Title: Human OE19 oesophageal adenocarcinoma lysate proteins captured by an FGFR2 C-terminal proline-rich tail peptide versus a leucine-substituted control

OE19 is a cell line derived from oesophageal adenocarcinoma. A biotinylated, tyrosine-free peptide covering a proline-rich motif (PRM) in the cytoplasmic C-terminal tail of the receptor tyrosine kinase FGFR2 was bound to streptavidin beads and used to capture proteins from lysate of serum-grown OE19 cells. It was compared with a control peptide in which the motif prolines are replaced by leucines, which abolishes the polyproline II helix that SH3 and related domains recognise.

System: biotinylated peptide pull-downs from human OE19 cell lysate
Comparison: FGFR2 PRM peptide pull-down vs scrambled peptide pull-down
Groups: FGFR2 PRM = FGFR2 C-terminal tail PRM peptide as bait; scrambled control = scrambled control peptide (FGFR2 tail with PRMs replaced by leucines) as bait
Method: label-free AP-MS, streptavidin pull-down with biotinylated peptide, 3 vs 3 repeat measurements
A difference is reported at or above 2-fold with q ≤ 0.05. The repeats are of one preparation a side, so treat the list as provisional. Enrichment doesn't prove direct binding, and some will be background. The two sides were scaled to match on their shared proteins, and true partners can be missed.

Of 442 proteins tested, 19 were enriched.

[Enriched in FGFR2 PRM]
SPTAN1 (Spectrin alpha chain, non-erythrocytic 1): 5.4-fold; SPTBN1 (Spectrin beta chain, non-erythrocytic 1): 4.4-fold; ITGA6 (Integrin alpha-6): 4.1-fold; FLNB (Filamin-B): 3.5-fold; TPM3 (Tropomyosin alpha-3 chain): 3.2-fold; FXR1 (RNA-binding protein FXR1): 2.7-fold; ATP1A1 (Sodium/potassium-transporting ATPase subunit alpha-1): 2.7-fold; PABPC1 (Polyadenylate-binding protein 1): 2.6-fold; LAMC2 (Laminin subunit gamma-2): 2.4-fold; RAB1A (Ras-related protein Rab-1A): 2.4-fold; ACTN4 (Alpha-actinin-4): 2.3-fold; LAMA3 (Laminin subunit alpha-3): 2.2-fold; TAF15 (TATA-binding protein-associated factor 2N): 2.2-fold; VDAC2 (Non-selective voltage-gated ion channel VDAC2): 2.1-fold; RAB5A (Ras-related protein Rab-5A): 2.1-fold; TMOD3 (Tropomodulin-3): 2.1-fold.

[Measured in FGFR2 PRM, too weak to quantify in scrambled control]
CEACAM6 (Cell adhesion molecule CEACAM6): 3/3 replicates; CEACAM5 (Cell adhesion molecule CEACAM5): 3/3 replicates; RALA (Ras-related protein Ral-A): 3/3 replicates.

The enriched proteins are dominated by the membrane-associated actin and spectrin cortex: non-erythroid alpha- and beta-spectrin (alpha-spectrin carries an SH3 domain), filamin B, alpha-actinin-4, tropomyosin-3 and tropomodulin-3. Integrin alpha-6, the laminin-332 chains LAMA3 and LAMC2, and the GPI-anchored CEACAM5 and CEACAM6 are also present; the CEACAMs were detected only with the PRM peptide. Many of these proteins probably co-purify as part of larger cytoskeletal and adhesion assemblies rather than binding the peptide directly.